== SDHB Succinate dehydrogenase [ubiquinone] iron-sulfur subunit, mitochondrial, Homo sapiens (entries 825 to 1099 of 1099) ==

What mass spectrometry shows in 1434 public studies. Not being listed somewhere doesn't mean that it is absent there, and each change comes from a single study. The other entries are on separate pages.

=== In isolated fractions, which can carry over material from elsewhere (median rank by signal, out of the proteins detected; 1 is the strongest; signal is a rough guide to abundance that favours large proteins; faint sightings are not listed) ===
induced pluripotent stem cells, mitochondria-enriched membranes	#330 of 3300 (1 study)
retinal pigment epithelium, mitochondria-enriched fraction	#370 of 4100 (1 study)
glioblastoma cells, mitochondria-associated membranes	#510 of 7500 (1 study)
MCF7 cells, membrane and organelle fraction	#250 of 1800 (1 study)
MOLM-13 cells, mitochondria	#280 of 2100 (1 study)
brain white matter, myelin	#410 of 4600 (1 study)
angular gyrus, sarkosyl-insoluble fraction	#540 of 7500 (1 study)
HEK293 cells, soluble fraction	#440 of 4300 (1 study)
myeloma plasma cells, cell surface	#310 of 2000 (1 study)
liver, RIPA-soluble fraction	#330 of 2200 (1 study)
HAP1 cells, mitochondria	#380 of 2700 (1 study)
NCCIT cells, membranes	#420 of 3400 (1 study)
umbilical vein endothelial cells, mitochondria	#410 of 2900 (1 study)
engineered vascular tissue, soluble extract	#700 of 8100 (1 study)
HEK293 cells, nucleoplasm	#470 of 3400 (1 study)
SK-N-AS cells, plasma membrane	#550 of 4400 (1 study)
T128 cells, cell surface	#450 of 2800 (1 study)
MIA PaCa-2 cells, membranes	#410 of 2300 (1 study)
U2OS cells, mitochondria	#400 of 2100 (1 study)
SK-N-BE(2)-C cells, plasma membrane	#620 of 4900 (1 study)
LAPC-4 cells, extracellular vesicles	#690 of 5600 (1 study)
engineered vascular tissue, ECM-enriched extract (guanidine)	#840 of 7800 (1 study)
fibroblasts, mitochondria-enriched membranes	#530 of 3100 (1 study)
skin, amyloid fibril extract	#420 of 1900 (1 study)
pancreatic cancer cell lines, nucleus	#530 of 2800 (1 study)
retina, RIPA buffer extract	#670 of 4600 (1 study)
P493-6 cells, membranes	#530 of 2700 (1 study)
MDS-L cells, nucleus	#500 of 2400 (1 study)
IMR-90 cells, soluble fraction	#860 of 7100 (1 study)
cerebral cortex, microvessels	#800 of 6100 (1 study)
spinal cord, synaptoneurosomes	#800 of 5500 (1 study)
fibroblasts, organelles	#910 of 6700 (1 study)
pancreatic cancer cell lines, cell surface	#670 of 3600 (1 study)
kidney tubulointerstitium, extracellular matrix-enriched fraction	#440 of 1500 (1 study)
16HBE14o- cells, microvesicles	#700 of 3800 (1 study)
trophectoderm stem cells, nanovesicles	#520 of 2100 (1 study)
HEK293 cells, exported nanoparticle-condensate complexes	#590 of 2500 (1 study)
neuroblastoma xenograft, plasma membrane	#760 of 4300 (1 study)
HCT116 cells, cytoplasm	#620 of 2700 (1 study)
stomach, ultrafiltrate below 10 kDa	#490 of 1700 (1 study)
fibroblasts, organelles (Homo sapiens with Murine respirovirus)	#980 of 6700 (1 study)
MDA-MB-231 cells, membranes	#790 of 4300 (1 study)
Jurkat cells, nucleus	#550 of 1900 (1 study)
PC-3 cells, membranes	#870 of 4600 (1 study)
foreskin fibroblasts, cytoplasm	#990 of 5900 (1 study)
NCI-H358 cells in decellularized lung scaffold, extracellular matrix extract (Homo sapiens with Rattus norvegicus)	#720 of 3000 (1 study)
IMR-5 cells, plasma membrane	#910 of 4500 (1 study)
SiHa cells, cytoplasm	#640 of 2200 (1 study)
IMR-90 cells, insoluble fraction	#1200 of 7300 (1 study)
Kelly cells, plasma membrane	#820 of 3400 (1 study)
metastatic melanoma tissue, extracellular vesicles	#1100 of 6000 (1 study)
NLF cells, plasma membrane	#950 of 4300 (1 study)
white matter, extracellular vesicles	#880 of 3500 (1 study)
fibroblasts, nucleus	#1200 of 6600 (1 study)
fetal cortex cerebroids, soluble ECM fraction	#810 of 2800 (1 study)
kidney organoids, cellular fraction	#980 of 4100 (1 study)
retina, lysis buffer extract	#1100 of 4400 (1 study)
hippocampus, RIPA buffer extract	#1100 of 4200 (1 study)
plasma cells, cell surface	#990 of 3500 (1 study)
fibroblasts, nucleus (Homo sapiens with Murine respirovirus)	#1400 of 6600 (1 study)
HEK293T cells, microsomes	#1400 of 6400 (1 study)
Huh7 cells, cytoplasm	#1300 of 5700 (1 study)
SH-SY5Y cells, plasma membrane	#1200 of 4600 (1 study)
K562 cells, NP-40-soluble fraction	#1300 of 5400 (1 study)
HEK293F cells, cytoplasm	#1400 of 5700 (1 study)
BLaER1 cells, chromatin	#1300 of 4800 (1 study)
A549 cells, late endosomes (Homo sapiens with Influenza A virus)	#1600 of 7200 (1 study)
HBEC34-KT cells, culture medium	#1400 of 5000 (1 study)
NGP cells, plasma membrane	#1500 of 5500 (1 study)
A549 cells, early endosomes (Homo sapiens with Influenza A virus)	#2200 of 7400 (1 study)

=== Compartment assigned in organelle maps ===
mitochondrion	U2OS cells, NCI-H1568 cells, NCI-H1975 cells, NCI-H2009 cells, NCI-H727 cells, Flp-In 293 cells, MRC-5 cells, fibroblasts, HFFF2 cells, liver, HEK293 cells, SGBS adipocytes, THP-1 cells, iNeurons, iPSC-CMs, CFBE41o- cells, A549 cells

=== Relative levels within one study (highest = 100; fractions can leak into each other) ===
SK-BR-3 cells 100, HCC70 cells 69, HCC1937 cells 67, BT-549 cells 61, down to LCC2 cells 55
hepatocytes 100, Kupffer cells 28, hepatic stellate cells 4, liver sinusoidal endothelial cells 4
BV-173 cells cell surface 100, RS4;11 cells cell surface 33, REH cells cell surface 27, SEM cells cell surface 18, down to SUP-B15 cells cell surface 17
SET-2 cells 100, HL-60 cells 92, OCI-AML3 cells 68, MV4-11 cells 68, down to MM1 cells 22
RPMI-8402 cells 100, KARPAS-45 cells 97, COG-LL-394h cells 95, ALL-PO cells 87, down to MHH-CALL-2 cells 32
KYSE-270 cells 100, SU.86.86 cells 75, TT cells 65, COR-L24 cells 26
NUGC cells 100, MKN cells 47, HFE cells 44
fractions of trophectoderm stem cells: nanovesicles 100, whole 35, extracellular vesicles 9
K562 cells 100, NCI-H2030 cells 67, A431 cells 58, NCI-H1975 cells 54, down to SK-MEL-2 cells 25
HPAC cells 100, MIA PaCa-2 cells 56, SW1990 cells 46, Panc 10.05 cells 40, down to AsPC-1 cells 14
LNCaP cells 100, HepG2 cells 77, Jurkat cells 71, A549 cells 66, down to U2OS cells 22
HepG2 cells 100, SNU-182 cells 91, PLC/PRF/5 cells 90, HuH-1 cells 84, down to SNU-387 cells 46
GIN31 cells 100, GIN28 cells 96, astrocytes 75, GIN8 cells 46
GIN28 cells membranes 100, astrocytes membranes 88, GIN31 cells membranes 82, GIN8 cells membranes 49
A2780 cells 100, CaOV3 cells 97, OVSAHO cells 91, IGROV1 cells 84, down to ES-2 cells 48
MOLM-16 cells 100, K562 cells 61, NOMO-1 cells 16
MCF10A cells 100, BT-549 cells 43, MDA-MB-231 cells 35
terminal ileum 100, proximal colon 61, distal colon 50
fractions of HEK293T cells: whole 100, REEP5-positive ER membrane vesicles 49, microsomes 37
fractions of HEK293T cells: whole 100, SEC61b-positive ER membrane vesicles 79, microsomes 48
fractions of MDA-MB-231 cells: motile vesicles 100, blebbisomes 70, large extracellular vesicles 21, small extracellular vesicles 1

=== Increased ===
6 Gy irradiation (48 h) vs untreated, in PBRM1 knockout cells [human 1BR3-hTERT immortalized fibroblasts]: 1.3x (n=2)
osteogenic induction for 14 days vs growth medium (day 0), mock control cells [human ASC/TERT1 adipose-derived mesenchymal stem cells carrying an empty vector]: 1.9x (n=3)
osteogenic induction for 14 days vs growth medium (day 0), control shRNA cells [human ASC/TERT1 adipose-derived mesenchymal stem cells carrying a control shRNA vector]: 1.6x (n=3)
SARS-CoV-2 infection vs mock [primary human brain astrocytes cultured from healthy cortical tissue]: 1.5x (n=3)
HIV-1 and SARS-CoV-2 co-infection vs mock [primary human brain astrocytes cultured from healthy cortical tissue]: 1.7x (n=3)
24 h after induction vs uninduced, both DMSO vehicle [chromatin fraction of human BLaER1 cells]: 1.6x (n=3)
adipogenic differentiation (14 days) vs undifferentiated [human bone marrow-derived mesenchymal stromal cells expanded in culture]: 2.1x (n=5)
TWS119 (7 µmol/L) vs DMSO [chronically stimulated human primary CD8+ T cells expanded in culture]: 1.7x (n=3)
cortical organoids (IDMA medium) vs undifferentiated iPSCs [10-week cortical organoids differentiated from human induced pluripotent stem cells vs human induced pluripotent stem cells (UCLiOO017-A-1 line)]: 2.3x (n=3)
cortical organoids (BrainPhys medium) vs undifferentiated iPSCs [10-week cortical organoids differentiated from human induced pluripotent stem cells vs human induced pluripotent stem cells (UCLiOO017-A-1 line)]: 2.7x (n=3)
doxycycline-induced anti-PRSS35 shRNA vs anti-PRSS35 shRNA without doxycycline (DMSO) [extracellular matrix purified from cultured human dermal fibroblasts with inducible shRNA, treated with sorbitol]: 1.8x (n=3)
conversion into adipocyte-like cells vs non-converted fibroblasts [normal human dermal fibroblasts cultured in vitro]: 2.2x (n=6)
60 days of differentiation vs undifferentiated stem cells [human neocortex-derived neuroepithelial stem cell cultures]: 1.7x (n=3)
rosiglitazone vs solvent control [adipocytes differentiated in culture from stromal vascular fraction cells of human subcutaneous adipose tissue]: 5.2x (n=7)
Barrett's esophagus vs normal esophagus [esophageal biopsies from humans]: 2.1x (n=5)
V8 protease (24 h) vs vehicle control [culture medium of human HaCaT keratinocytes]: quantified only in V8 protease (n=5)
gefitinib-resistant HCC827/GR vs parental HCC827 [human HCC827 lung adenocarcinoma cells]: 1.8x (n=3)
hypoxia (1% O2, 1 week) vs normoxia (21% O2) [human HEK293 wild-type cells]: 2x (n=3)
day 12 of HC3X differentiation vs day 0 undifferentiated [human induced pluripotent stem cells undergoing hepatogenic differentiation]: 2.8x (n=4)
day 20 of HC3X differentiation vs day 0 undifferentiated [human induced pluripotent stem cells undergoing hepatogenic differentiation]: 4.2x (n=4)
venetoclax-azacitidine resistant subline vs parental [human HL-60 acute myeloid leukemia cells]: 2x (n=4)
MERS-CoV infection (24 h) vs mock [human Huh7 hepatoma cells]: 1.4x (n=3)
PHLDA1 silencing vs control shRNA [human IMR-32 neuroblastoma cells stably transduced with shRNA lentivirus]: 2x (n=5)
replicative senescent vs proliferative, both ATP-supplemented [NP-40-insoluble fraction of human IMR90 lung fibroblasts]: 1.6x (n=4)
induced hepatocytes vs iPSCs, both control [induced hepatocytes differentiated from human iPSCs in culture vs human induced pluripotent stem cells]: 2.2x (n=5)
day 40 neurons vs undifferentiated iPSCs [human iPSC-derived NGN2-induced glial-free excitatory neurons (igNeurons) differentiated from iPSCs]: 1.8x (n=3)
day 60 vs day 5 of maturation, wild type [human iPSC-derived cardiomyocytes]: 7x (n=3)
day 3 vs day 0 of doxycycline-induced NGN3 differentiation [human NGN3-inducible iPSC-derived neurons (NGN3m line) differentiated in culture]: 1.5x (n=3)
day 5 vs day 0 of doxycycline-induced NGN3 differentiation [human NGN3-inducible iPSC-derived neurons (NGN3m line) differentiated in culture]: 2x (n=3)
day 13 of differentiation vs day 0 iPSCs [human Ff-I01 iPSCs differentiated into hepatocyte-like cells in 2D culture]: 2x (n=3)
day 17 of differentiation vs day 0 iPSCs [human Ff-I01 iPSCs differentiated into hepatocyte-like cells in 2D culture]: 5.9x (n=2)
day 21 of differentiation vs day 0 iPSCs [human Ff-I01 iPSCs differentiated into hepatocyte-like cells in 2D culture]: 4.8x (n=3)
PMA vs untreated, in SNORD127-inactivated cells [human K562 cells with SNORD127 gene inactivated]: 2x (n=3)
PMA vs untreated, in SNORD98-inactivated cells [human K562 cells with SNORD98 gene inactivated]: 2x (n=4)
PMA vs untreated, in SNORD91A-inactivated cells [human K562 cells with SNORD91A gene inactivated]: 1.7x (n=4)
hepatocellular carcinoma vs intrahepatic cholangiocarcinoma on normal liver [fresh-frozen tumour tissue from patients with liver or bile duct cancers]: 2.9x (n=6)
co-culture with neural progenitor cells vs spheroids alone [human MCF-7 breast cancer cells FACS-sorted from 3D spheroids]: 1.4x (n=4)
E14 (1 µM, 18 h) vs DMSO [human MM.1S multiple myeloma cells]: 2.2x (n=4)
CAF-induced MDSC vs immature dendritic cells [monocyte-derived myeloid cells from healthy human blood donors]: 2.1x (n=3)
differentiation medium vs proliferation medium [immortalized human skeletal muscle cells (7304.1 line) in differentiation medium vs immortalized human skeletal muscle cells (7304.1 line) in proliferation medium]: quantified only in differentiated control (n=3)
DNMT3L knockout vs wild type [chromatin-enriched fraction of human H9 naive pluripotent stem cells]: 2.2x (n=3)
RMC-7977 (168 h) vs DMSO [human PANC-1 pancreatic cancer cells]: 1.5x (n=3)
day 59 duct-like organoids vs day 13 pancreatic progenitors [pancreatic cells differentiated in vitro from human embryonic stem cell line HUES8]: 2.2x (n=3)
500 nM brequinar (7 days) vs DMSO [human PaTu-8902 pancreatic cancer cells]: 1.5x (n=3)
5 uM brequinar (7 days) vs DMSO [human PaTu-8902 pancreatic cancer cells]: 1.4x (n=3)
5 uM brequinar (24 h) vs DMSO [human PaTu-8988T pancreatic cancer cells]: 1.5x (n=3)
retinoic acid in 10% FBS for 6 days vs undifferentiated [human SH-SY5Y neuroblastoma cells]: 1.6x (n=3)
retinoic acid then retinoic acid plus TPA in 10% FBS for 6 days vs undifferentiated [human SH-SY5Y neuroblastoma cells]: 1.5x (n=3)
long-term endurance training vs untrained, in men [vastus lateralis skeletal muscle of adult men]: 1.3x (n=9)
long-term endurance training vs untrained, in women [vastus lateralis skeletal muscle of adult women]: 1.4x (n=8)
3D culture vs 2D culture [human SK-HEP-1 hepatocellular carcinoma cells]: 1.6x (n=4)
leiomyosarcoma vs undifferentiated pleomorphic sarcoma [formalin-fixed paraffin-embedded soft tissue sarcoma tumours from patients]: 2x (n=10)
oxaliplatin vs untreated, both with OGT knockdown [human SW620 colorectal cancer cells]: 5.7x (n=3)
MVA infection (12 h) vs mock-infected (12 h) [PMA-differentiated human THP-1 macrophages]: 1.5x (n=2)
MVA infection with cytosine arabinoside (12 h) vs mock-infected (12 h) [PMA-differentiated human THP-1 macrophages]: 1.5x (n=2)
temozolomide for 6 days vs untreated [human U251 glioblastoma cells under continuous temozolomide treatment]: 1.7x (n=5)
etoposide-resistant WERI-ETOR vs parental WERI-RB1 [human WERI-RB1 retinoblastoma cells]: 1.6x (n=5)

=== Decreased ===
riboflavin-deficient vs 1 µM riboflavin medium, 96 h [human A375 melanoma cells]: 2.9x (n=5)
riboflavin-deficient vs 1 µM riboflavin medium, 144 h [human A375 melanoma cells]: 6.3x (n=5)
TGS1 knockdown vs control shRNA [human acute myeloid leukaemia cells]: 5.3x (n=3)
Crohn's disease affected area vs control [ascending colon biopsies from pediatric patients]: 2.1x (n=32)
EBV infection (2 days) vs uninfected [primary B cells isolated from human peripheral blood and cultured]: 1.7x (n=3)
EBV infection (4 days) vs uninfected [primary B cells isolated from human peripheral blood and cultured]: 2.1x (n=3)
EBV infection (7 days) vs uninfected [primary B cells isolated from human peripheral blood and cultured]: 2.2x (n=3)
EBV infection (14 days) vs uninfected [primary B cells isolated from human peripheral blood and cultured]: 1.9x (n=3)
EBV infection (28 days) vs uninfected [primary B cells isolated from human peripheral blood and cultured]: 1.7x (n=3)
100 µM paraquat (24 h) vs untreated [primary human brain microvascular endothelial cells expanded in culture]: 1.7x (n=3)
BT-549 triple-negative breast cancer cells vs non-tumorigenic MCF-10A cells [human BT-549 breast cancer cells vs human MCF-10A breast epithelial cells]: 2.1x (n=9)
RS-35d (20 µM, 24 h) vs DMSO vehicle [human BxPC-3 pancreatic ductal adenocarcinoma cells]: 1.6x (n=3)
development group (neonates and infants) vs children and adults [brain microvessels isolated from post-mortem human cortex]: 1.6x (n=10)
96 h after BCR stimulation vs before stimulation [primary chronic lymphocytic leukemia B cells from peripheral blood of patients, cultured ex vivo]: 1.6x (n=6)
colon tumour vs non-tumour mucosa [extracellular vesicles isolated from the interstitium of human colon tissue]: 2.4x (n=10)
primary colorectal cancer tumour vs normal colon tissue [formalin-fixed paraffin-embedded tissue from colorectal cancer patients]: 1.6x (n=16)
colorectal cancer tumor vs adjacent normal tissue [colon tissue from colorectal cancer patients]: 1.5x (n=45)
colorectal cancer vs adenoma [colorectal carcinoma tissue vs colorectal adenoma tissue]: 2.1x (n=30)
colorectal adenocarcinoma vs matched benign colonic mucosa [colorectal adenocarcinoma tissue of colorectal cancer patients vs colonic mucosa of colorectal cancer patients]: 1.7x (n=15)
cysteine vs untreated [human cultured cells]: 2x (n=3)
Melissa officinalis extract (375 µg/ml, 48 h) vs vehicle control [human HCT116 colorectal carcinoma cells]: 1.6x (n=3)
auranofin vs untreated control [human HCT116 colorectal carcinoma cells]: 1.9x (n=3)
Barth syndrome vs non-failing donors [left ventricular heart tissue of humans]: 1.6x (n=13)
MRPS27 knockout vs wild type [human HEK293 cells]: 4.3x (n=4)
MRPS31 knockout vs wild type [human HEK293 cells]: 2.3x (n=4)
SDHA knockout vs control [human HEK293 cells]: 28x (n=3)
HNF4A DNA-binding domain deletion vs wild type, at day 9 [hepatic progenitor cells (day 9 of differentiation) derived from human embryonic stem cells]: 2.1x (n=4)
HNF4A DNA-binding domain deletion vs wild type, at day 16 [immature hepatocytes (day 16 of differentiation) derived from human embryonic stem cells]: quantified only in Day 16 WT (n=4)
elesclomol with CuCl2 vs vehicle (DMSO) [human HT-1080 fibrosarcoma cells]: 1.8x (n=3)
PSTK knockout vs wild type [human HT-1080 cells]: 1.5x (n=5)
25 µM mitragynine (24 h) vs DMSO vehicle [human HT-29 colorectal adenocarcinoma cells]: 1.7x (n=5)
day 1 vs day 0 of neuronal differentiation [H9 human embryonic stem cells differentiating into induced neurons by NGN2 induction]: 1.5x (n=2)
day 2 vs day 0 of neuronal differentiation [H9 human embryonic stem cells differentiating into induced neurons by NGN2 induction]: 1.4x (n=2)
day 6 vs day 0 of neuronal differentiation [H9 human embryonic stem cells differentiating into induced neurons by NGN2 induction]: 1.3x (n=2)
day 8 vs day 0 of neuronal differentiation [H9 human embryonic stem cells differentiating into induced neurons by NGN2 induction]: 1.7x (n=2); this study has 2 more such comparisons
iPSC 201B7 vs parental dermal fibroblasts [human induced pluripotent stem cells 201B7 vs human dermal fibroblasts HDF1388 in culture]: 1.5x (n=3)
passage 0 vs day 17 of differentiation [human induced pluripotent stem cells differentiated into keratinocytes in culture]: 1.6x (n=5)
apical-out suspension culture vs Matrigel culture, both in differentiation medium for 6 days [human jejunal enteroids derived from adult stem cells]: 2.3x (n=4)
ATP6V1E1 knockdown vs non-targeting control [lysosomes isolated by Lyso-IP from human K562 CRISPRi cells (total lysosomal extract)]: 1.8x (n=3)
chromophobe renal cell carcinoma tumour vs adjacent healthy kidney tissue [adjacent non-tumour kidney tissue from patients with chromophobe renal cell carcinoma]: 1.6x (n=10)
diabetic kidney disease vs non-diseased kidney [formalin-fixed paraffin-embedded kidney explant tissue from humans]: 1.6x (n=5)
day 34 vs day 22 of differentiation [kidney organoids differentiated from human induced pluripotent stem cells]: 1.7x (n=3)
hepatocellular carcinoma tumor vs adjacent non-tumor tissue [liver tissue from patients with hepatocellular carcinoma]: 2.5x (n=124)
hepatocellular carcinoma tumor vs matched adjacent non-tumor tissue [liver tissue of hepatocellular carcinoma patients]: 1.8x (n=8)
lymphocyte-rich hepatocellular carcinoma vs adjacent normal tissue [formalin-fixed paraffin-embedded liver tissue from patients with hepatocellular carcinoma]: 2x (n=13)
hepatocellular carcinoma tumor vs adjacent non-tumorous liver [immune cell-depleted cell pellets (tumor, hepatocyte and stromal cells) from liver tissue of patients with hepatocellular carcinoma]: 1.5x (n=29)
CL1-5 cell line vs CL1-0 cell line [membrane proteins from human lung adenocarcinoma cell lines]: 1.5x (n=3)
classical Hodgkin lymphoma cells vs germinal centre B cells [laser-microdissected cells from FFPE lymph node tissue of a patient with composite lymphoma]: 2.4x (n=4, technical repeats)
TGF-β1 (10 days) vs untreated [human MCF10A cells]: 1.4x (n=2)
Mn2L2 vs untreated [human MCF10A breast epithelial cells]: 3.6x (n=3)
Mn2L2 plus PtDAPCl2 mixture vs untreated [human MCF10A breast epithelial cells]: 3.2x (n=3)
long-term estrogen-deprived (LTED) vs parental, both serum-starved and unstimulated [human MCF7 breast cancer cells]: 2.6x (n=3)
long-term estrogen-deprived (LTED) cells in their own estrogen-free medium vs parental cells in normal medium [human MCF7 breast cancer cells]: 2.1x (n=3)
long-term estrogen deprivation vs parental regular medium [human MCF7 breast cancer cells]: 2x (n=3)
Melbourne Medium vs conventional DMEM, both in 2D culture [human MDA-MB-231 breast cancer cells]: 2.4x (n=4)
TR-57 (150 nM, 48 h) vs DMSO vehicle [human MDA-MB-231 triple-negative breast cancer cells]: 3.8x (n=11)
MDA-MB-231 triple-negative breast cancer cells vs non-tumorigenic MCF-10A cells [human MDA-MB-231 breast cancer cells vs human MCF-10A breast epithelial cells]: 2.8x (n=9)
formalin-fixed paraffin-embedded vs fresh frozen preservation [WHO grade I meningioma tumour tissue from patients]: 1.7x (n=8)
COX4I1 sgRNA vs control sgRNA [mitochondria isolated from human MOLM-13 Cas9-expressing leukemia cells]: 1.6x (n=3)
pancreatoblastoma vs normal [formalin-fixed paraffin-embedded pancreas tissue from people]: 2x (n=9)
pancreatoblastoma vs acinar cell carcinoma [formalin-fixed paraffin-embedded pancreas tissue from people]: 1.8x (n=10)
PC3 prostate cancer cells vs benign RWPE-1 cells, both in MEM [human PC3 prostate cancer cells vs human RWPE-1 benign prostate epithelial cells]: 1.8x (n=3)
day 3 vs day 0 of neuronal induction, 2D culture [human ReNcell neural stem cells differentiated into neurons]: 1.5x (n=2)
day 8 vs day 0 of neuronal induction, 2D culture [human ReNcell neural stem cells differentiated into neurons]: 2.6x (n=2)
day 18 vs day 0 of neuronal induction, 2D culture [human ReNcell neural stem cells differentiated into neurons]: 1.7x (n=2)
48 h after enzymatic dissociation vs undissociated monolayer [human induced pluripotent stem cell-derived retinal pigment epithelium monolayers]: 1.3x (n=3)
7 days after wounding vs 1 day after wounding [full-thickness skin biopsies from leg wounds of healthy older adults]: 1.3x (n=14)
periprosthetic joint infection vs non-infectious arthroplasty failure [sonicate fluid from arthroplasty components removed at revision surgery from people]: 2.3x (n=24)
TNF plus cycloheximide (24 h) vs before treatment [culture supernatant of human THP-1 cells]: 2.5x (n=4)
laminar shear stress vs static [human umbilical vein endothelial cells (HUVEC) cultured under flow or static conditions]: 2x (n=4)
oscillatory shear stress vs static [human umbilical vein endothelial cells (HUVEC) cultured under flow or static conditions]: 2.2x (n=4)

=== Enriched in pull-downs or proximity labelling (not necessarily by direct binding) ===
GST-Spike tail (1237-1273) pull-down vs GST alone [glutathione-Sepharose pull-downs from human 293T cell lysate]: quantified only in Full tail (n=3)
FLAG-PLIN5 pull-down vs FLAG-β-Gal pull-down [anti-FLAG pull-downs from human AC16 cardiomyocytes]: quantified only in PLIN5 wt IP (n=3)
FLAG-PLIN5(Δ461-463) pull-down vs FLAG-β-Gal pull-down [anti-FLAG pull-downs from human AC16 cardiomyocytes]: quantified only in PLIN5 Δ461-463 IP (n=3)
COX4-Flag pull-down vs COA7 knockout control [anti-FLAG pull-downs from human cultured cells]: 4.5x (n=3)
TMEM126A-Flag pull-down vs wild-type control, digitonin [anti-FLAG pull-downs from human cultured cells]: quantified only in TMEM126A-Flag Dig (n=3)
NDUFA9 pull-down vs mitochondrial-targeted control, empty vector, DMSO [streptavidin pull-downs of mitochondrial fractions from human cultured cells expressing TurboID (BF) fusions]: 2.2x (n=3)
COX4-FLAG pull-down vs untagged control [anti-FLAG pull-downs from human HEK293 cells]: 8.2x (n=3)
10 µM P2:9 probe vs DMSO without probe [streptavidin pull-downs of probe-labeled proteins from HEK293 cell lysate]: 3x (n=4, technical repeats)
10 µM P4:30 probe vs DMSO without probe [streptavidin pull-downs of probe-labeled proteins from HEK293 cell lysate]: 3.1x (n=4, technical repeats)
MTS-APEX2 labelling pull-down vs negative control [streptavidin pull-downs of biotin-labelled proteins from human HEK293 cells expressing mitochondrial matrix-targeted APEX2]: quantified only in MTS-APEX2 (n=3)
anti-SSBP1 antibody vs control IgG [antibody-guided proximity-labeling pull-downs from human HEK293T cells]: 12x (n=3)
anti-TOMM20 antibody vs control IgG [antibody-guided proximity-labeling pull-downs from human HEK293T cells]: 7x (n=3)
FLAG-SCRIB pull-down vs control pull-down [anti-FLAG pull-downs from human HEK293T cells]: 39x (n=9)
GFP-TDIF short pull-down vs GFP alone [GFP-Trap pull-downs from human HEK293T cells transfected with GFP]: 6.8x (n=3)
HA-NS1 (F103/M106, G184) pull-down vs untransfected control [anti-HA pull-downs from human HEK293T cells]: 4.5x (n=4)
AIFM1-HA pull-down vs mock [anti-HA pull-downs from human HEK293T AIFM1 knockout cells]: quantified only in AIFM1-HA (n=4)
AFG3L2-His pull-down vs cells without His-tagged bait [anti-His pull-downs from human HEK293T Flp-In T-REx cells after DSP cross-linking and digitonin lysis]: 5.1x (n=4)
AFG3L2 E408Q-His pull-down vs cells without His-tagged bait [anti-His pull-downs from human HEK293T Flp-In T-REx cells after DSP cross-linking and digitonin lysis]: 3.1x (n=4)
PPP1CB-ALK pull-down vs empty vector pull-down [affinity purifications from immortalized normal human astrocytes]: 2.5x (n=3)
probe 12 pull-down vs DMSO [streptavidin pull-downs from human RAMOS cells labelled in cells with an alkyne probe]: quantified only in acrylamide probe 12 (n=3)
PP-2 probe (5 µM) vs null probe (20 µM) [biotin-azide Neutravidin pull-downs of photo-crosslinked probe-labelled proteins from human SJSA-1 cells]: 3x (n=4)
probe PP-2 vs parent compound without probe [biotin-neutravidin enrichments of photo-crosslinked, clicked proteins from human SJSA-1 osteosarcoma cells]: quantified only in probe (n=4)

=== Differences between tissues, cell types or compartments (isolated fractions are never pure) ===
embryonal carcinoma cells vs foreskin fibroblasts [Homo sapiens]: 4.1x lower (n=3)
late vs early endosomes, infected without amphotericin B [Homo sapiens A549 cells]: 1.5x higher (n=3)
blood outgrowth endothelial cells vs umbilical vein endothelial cells, both untreated [Homo sapiens]: 2.2x lower (n=3)
density fraction 4 (endo-lysosomal-enriched EVs) vs fraction 1 (plasma membrane-enriched EVs) [extracellular vesicles isolated by density gradient from postmortem brain tissue of individuals with Alzheimer's disease]: 2x higher (n=8)
density fraction 7 (mitochondria-enriched EVs) vs fraction 4 (endo-lysosomal-enriched EVs) [extracellular vesicles isolated by density gradient from postmortem brain tissue of individuals with Alzheimer's disease]: 5.1x higher (n=8)
density fraction 8 vs fraction 1 [extracellular vesicles isolated by density gradient from postmortem brain tissue of individuals with Alzheimer's disease]: 14x higher (n=5)
membrane/organelle fraction vs cytosol, resting cells [Homo sapiens CD4+ T cells]: 5.3x higher (n=3)
nucleus vs cytoplasm in mock-infected cells [Homo sapiens cultured cells]: 11x lower (n=4)
embryonic stem cells vs foreskin fibroblasts [Homo sapiens]: 2.3x lower (n=3)
fibroblasts vs iPSCs [Homo sapiens]: 1.5x higher (n=3)
foreskin fibroblasts vs HS980 embryonic stem cells [Homo sapiens]: 1.4x higher (n=3)
nuclear vs cytoplasmic fraction, mock-infected [Homo sapiens foreskin fibroblasts]: 3.4x lower (n=3)
nuclear fraction vs cytoplasmic fraction [Homo sapiens HEK293F cells]: 1.7x lower (n=4)
microsomes vs cell lysate [human HEK293T cells expressing cleavable epitope-tagged REEP5]: 2.5x lower (n=3)
microsomes vs cell lysate [human HEK293T cells expressing cleavable epitope-tagged SEC61b]: 2.3x lower (n=3)
hepatic stellate cells vs hepatocytes [Homo sapiens]: 17x lower (n=3)
HT-29 cells vs iPSCs [Homo sapiens]: 1.3x higher (n=3)
hiPS cells vs HEK293 cells, both carrying inducible KRAB-dCas9 [Homo sapiens]: 1.9x lower (n=3)
KURAMOCHI vs CAOV3 cells [Homo sapiens]: 1.6x lower (n=6)
CD44-negative GLAST-negative oligodendrocyte-like cells vs CD44-positive GLAST-positive astrocyte-like cells [sorted cells of the IDH1-mutant astrocytoma-derived line LGG275 after growth factor withdrawal]: 1.9x higher (n=3)
liver sinusoidal endothelial cells vs hepatocytes [Homo sapiens]: 23x lower (n=3)
MoVes vs small EVs [extracellular vesicles from human MDA-MB-231 breast cancer cells]: 83x higher (n=3)
stroma vs tumor epithelium [Homo sapiens]: 1.6x lower (n=15)
PC3 vs 22RV1 cells, both vehicle controls in full medium [Homo sapiens]: 4x lower (n=2)
RKO cells vs iPSCs [Homo sapiens]: 1.5x higher (n=3)
SCC-25 cells vs HSC-6 cells [Homo sapiens]: 2.4x higher (n=3)
subacromial bursa vs supraspinatus tendon [Homo sapiens]: 1.9x higher (n=7)
small membrane-bound remnants vs cell lysate [human SW480 colorectal cancer cells]: quantified only in SW480 lysate (n=3)
small membrane-bound remnants vs cell lysate [human SW620 colorectal cancer cells]: quantified only in SW620 lysate (n=3)
extracellular vesicles vs whole cell lysate [Homo sapiens trophectoderm stem cells]: 3x lower (n=6)

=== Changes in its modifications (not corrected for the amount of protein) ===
K123 acetylation (P21912): KANSL2 knockout vs wild type [human JJN3 multiple myeloma cells]: 1.3x lower (n=4)
K274 acetylation (P21912): KANSL2 knockout vs wild type [human JJN3 multiple myeloma cells]: 1.6x lower (n=4)
K55 acetylation (P21912): HDAC3 knockout with catalytically inactive HDAC3 vs wild type [human HAP1 cells]: 1.5x lower (n=3)